## HexCer 18:1;O2/18:1

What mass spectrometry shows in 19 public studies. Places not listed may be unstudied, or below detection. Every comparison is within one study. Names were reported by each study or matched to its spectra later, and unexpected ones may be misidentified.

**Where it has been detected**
  blood plasma (Homo sapiens) — 4 studies
  blood plasma (Mus musculus) — 2 studies
  liver (Homo sapiens) — 1 study
  urine (Homo sapiens) — 1 study
  dermal fibroblasts (Homo sapiens) — 1 study
  Th17 cells (Homo sapiens) — 1 study
  melanoma xenograft tumor (Homo sapiens with Mus musculus) — 1 study
  esophagus (Homo sapiens) — 1 study
  superior frontal grey matter (Homo sapiens) — 1 study
  superior frontal white matter (Homo sapiens) — 1 study
  superior parietal grey matter (Homo sapiens) — 1 study
  superior parietal white matter (Homo sapiens) — 1 study
  MCF-7 cells (Homo sapiens) — 1 study
  T-47D cells (Homo sapiens) — 1 study
  feces (Homo sapiens) — 1 study
  A549 cells (Homo sapiens) — 1 study
  RCC4 cells (Homo sapiens) — 1 study
  bone marrow-derived macrophages (Mus musculus) — 1 study
  basal ganglia (Mus musculus) — 1 study
  cerebellum (Mus musculus) — 1 study
  cerebral cortex (Mus musculus) — 1 study
  hippocampus (Mus musculus) — 1 study
  hypothalamus (Mus musculus) — 1 study
  medulla (Mus musculus) — 1 study
  midbrain (Mus musculus) — 1 study
  olfactory bulb (Mus musculus) — 1 study
  pons (Mus musculus) — 1 study
  thalamus (Mus musculus) — 1 study
  liver (Mus musculus) — 1 study
  liver tumor (Mus musculus) — 1 study
  lung (Mus musculus) — 1 study
  brain (Mus musculus) — 1 study

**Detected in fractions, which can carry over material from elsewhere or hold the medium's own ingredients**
  SH-SY5Y cells, endolysosomes (Homo sapiens) — 1 study

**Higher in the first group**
  long-chain triglyceride ketogenic diet vs control diet [plasma of mice bearing A375 human melanoma xenografts]: 1.7x (n=11)
  LCT-MCT ketogenic diet vs control diet [plasma of mice bearing A375 human melanoma xenografts]: 1.7x (n=10)
  long-chain triglyceride ketogenic diet vs control diet [plasma of mice bearing WM3000 human melanoma xenografts]: 1.7x (n=12)
  LCT-MCT ketogenic diet vs control diet [plasma of mice bearing WM3000 human melanoma xenografts]: 1.7x (n=12); this study has 2 more such comparisons
  trans fat high-fat diet vs cis fat high-fat diet [blood plasma of Ldlr-/- mice fed a high-fat diet]: 7.5x (n=10)
  TLR7 ligand (24 h) vs untreated [bone marrow-derived macrophages differentiated in culture from C57BL/6J mice]: 1.5x (n=4)
  TLR7 ligand (48 h) vs untreated [bone marrow-derived macrophages differentiated in culture from C57BL/6J mice]: 2x (n=4)

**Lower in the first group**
  NRF2 Neh4,5 mutant vs luciferase construct, both with doxycycline [human A549 lung cancer cells with doxycycline-inducible NRF2 shRNA and rescue construct]: 1.7x (n=4)
  esophageal adenocarcinoma vs healthy normal esophagus [esophageal biopsy tissue from patients]: 3.3x (n=10)